Title: PSBP1, Oxygen-evolving enhancer protein 2-1, chloroplastic in Arabidopsis thaliana [Q42029]

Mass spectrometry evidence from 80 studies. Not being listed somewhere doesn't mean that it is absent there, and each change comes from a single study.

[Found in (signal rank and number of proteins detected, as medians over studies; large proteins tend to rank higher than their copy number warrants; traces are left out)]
- leaf: #11 of 2100 (17 studies, middle half 6 to 25)
- rosette: #18 of 3100 (4 studies, 13 to 34)
- shoot: #28 of 4100 (6 studies, 5 to 170)
- leaf epidermis (Arabidopsis thaliana with Fusarium graminearum): #30 of 3600 (1 study)
- seedling: #42 of 3800 (19 studies, middle half 21 to 81)
- leaf epidermis: #47 of 3700 (1 study)
- seedling (Arabidopsis thaliana with Actinacidiphila cocklensis): #86 of 2400 (1 study)
- whole plant: #150 of 4600 (5 studies, 2 to 1400)
- seedling (Arabidopsis thaliana with Actinacidiphila bryophytorum): #110 of 2400 (1 study)
- leaf trichomes: #120 of 940 (1 study)
- embryo: #580 of 1900 (1 study)
- dry seed: #860 of 2800 (1 study)
- root: #1700 of 5400 (2 studies, 420 to 3000)
- seed: #1000 of 1400 (3 studies, 350 to 1300)
- cell suspension culture: #1900 of 4800 (1 study)
- phyllosphere (Methylobacterium extorquens with Arabidopsis thaliana): #1400 of 2200 (1 study)
- mature pollen: #2000 of 3700 (1 study)
- cultured cells: #1800 of 2800 (1 study)

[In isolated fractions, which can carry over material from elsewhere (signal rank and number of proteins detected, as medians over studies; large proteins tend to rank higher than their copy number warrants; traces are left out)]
- shoot, thylakoids: #6 of 2600 (1 study)
- leaf, chloroplasts: #5 of 1400 (1 study)
- chloroplasts: #18 of 2000 (2 studies, 13 to 22)
- leaf, thylakoid membranes: #13 of 1100 (3 studies, 10 to 21)
- leaf, soluble fraction: #31 of 2000 (2 studies, 21 to 41)
- thylakoid, grana: #11 of 240 (1 study)
- leaf apoplast, apoplastic fluid (Arabidopsis thaliana with Albugo laibachii): #70 of 2000 (1 study)
- seedling, heat-stable proteome: #40 of 650 (1 study)
- rosette, apoplast: #63 of 780 (1 study)
- leaf apoplast, apoplastic fluid: #96 of 1800 (1 study)
- thylakoid, stroma lamellae: #50 of 410 (1 study)
- hypocotyl, membranes: #94 of 910 (1 study)
- leaf, apoplastic fluid: #120 of 1300 (1 study)
- leaf, thylakoid BN-PAGE band 3: #71 of 380 (1 study)
- leaf apoplast, apoplastic fluid (Arabidopsis thaliana with Albugo candida): #160 of 2000 (1 study)
- leaf, membranes: #200 of 2000 (2 studies, 57 to 340)
- hypocotyl, cytosol: #210 of 1700 (1 study)
- seed, monosomes: #400 of 6300 (1 study)
- leaf, thylakoid BN-PAGE band 2: #120 of 440 (1 study)
- cotyledon, soluble fraction: #310 of 1800 (1 study)
- leaf, ammonium sulfate fraction: #310 of 1300 (1 study)
- seed, polysomes: #1700 of 6400 (1 study)

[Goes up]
- YFP-AFP2 overexpression vs dwa1 dwa2 double mutant, both in dwa1 dwa2 background, in dry seeds of Arabidopsis thaliana: 4.5× (n=3)
- 48 h vs 26 h after imbibition, in seeds of Arabidopsis thaliana Col-0: 21× (n=3)
- 72 h vs 48 h after imbibition, in seeds of Arabidopsis thaliana Col-0: 8.8× (n=3)
- 8 h white light vs 0 h (etiolated), in whole seedlings of Arabidopsis thaliana Col-0 grown 3 days in the dark: 1.9× (n=3)
- 12 h white light vs 0 h (etiolated), in whole seedlings of Arabidopsis thaliana Col-0 grown 3 days in the dark: 2.5× (n=3)
- 24 h white light vs 0 h (etiolated), in whole seedlings of Arabidopsis thaliana Col-0 grown 3 days in the dark: 7.7× (n=3)
- 48 h white light vs 0 h (etiolated), in whole seedlings of Arabidopsis thaliana Col-0 grown 3 days in the dark: 15× (n=3); this study has 2 more such comparisons
- deg1 mutant vs wild type after 24 h in liquid medium, in 15-day-old Arabidopsis thaliana Col-0 seedlings grown on MS agar with 1% sucrose: 1.9× (n=5)
- light-grown vs dark-grown, in Arabidopsis thaliana cell suspension cultures: 8.6× (n=4)

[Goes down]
- combined high light and chilling stress (72 h) vs control conditions, in Col-0, in rosette leaves of Arabidopsis thaliana Col-0 plants: 1.7× (n=3)
- iron deficiency vs control, in rosette leaves of hydroponically grown Arabidopsis thaliana Col-0 plants: 2.2× (n=4)
- simultaneous copper and iron deficiency vs control, in rosette leaves of hydroponically grown Arabidopsis thaliana Col-0 plants: 2.7× (n=4)
- amiNAA10 knockdown vs wild type, in leaves of Arabidopsis thaliana: 2.2× (n=3)
- pNHP1 line vs wild type, in leaves of 28-day-old Arabidopsis thaliana plants: 1.5× (n=3)
- pNHP2 line vs wild type, in leaves of 28-day-old Arabidopsis thaliana plants: 1.6× (n=3)
- 8 h high light vs normal light, in leaves of 5-week-old Arabidopsis thaliana Col-0 plants: 2.6× (n=4)
- cold acclimation vs non-acclimated, in apoplastic cell wall-associated proteins extracted with CaCl2 from rosettes of Arabidopsis thaliana accession Col-0: 1.8× (n=4)
- imbibed (48 h) vs after-ripened seeds, monosomal fraction, in seeds of Arabidopsis thaliana accession Cvi-0: 1.9× (n=3)
- gun1-101 clpc1 double mutant (20 days) vs wild type (11 days), in seedlings of Arabidopsis thaliana Col-0: 4.3× (n=3)
- bpg2-2 mutant vs wild type, in 3-day-old Arabidopsis thaliana seedlings: 3.4× (n=3)
- heterozygous uS10c deletion vs wild type, in 3-day-old Arabidopsis thaliana seedlings: 1.6× (n=3)
- bpg2 mutant with heterozygous uS10c deletion vs wild type, in 3-day-old Arabidopsis thaliana seedlings: 7.1× (n=3)
- 150 mM NaCl for 2 days vs untreated, in Col-0, in seedlings of Arabidopsis thaliana Col-0: 3× (n=3)
- lincomycin vs untreated, in Col-0, in 6-day-old Arabidopsis thaliana Col-0 seedlings: 36× (n=3)
- lincomycin vs untreated, in gun1-102 mutant, in 6-day-old Arabidopsis thaliana gun1-102 mutant seedlings: 40× (n=3)
- var1-1 mutant vs wild type, under cold stress at 12 °C, in whole Arabidopsis thaliana plants: 5.9× (n=3)
- proUBQ10::sfGFP-MfnG (OMY-producing) vs wild type, in shoots of 14-day-old Arabidopsis thaliana seedlings grown on MS Gelzan plates: 2× (n=3)
- nitrogen starvation vs control with nitrogen, in atg5 knockout, in Arabidopsis thaliana plants: 2.5× (n=4)
- nitrogen starvation vs control with nitrogen, in atg7 knockout, in Arabidopsis thaliana plants: 2.2× (n=4)
- nitrogen starvation vs control with nitrogen, in atg8 nine-gene mutant, in Arabidopsis thaliana plants: 2.1× (n=4)

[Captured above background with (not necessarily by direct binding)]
- 5PCP-InsP5 bead pull-down vs control beads, in shoots of 3-week-old Arabidopsis thaliana seedlings: 4.4× (n=2)

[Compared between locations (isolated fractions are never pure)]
- purified trichomes vs trichome-depleted leaf, in Arabidopsis thaliana: 54× lower (n=4)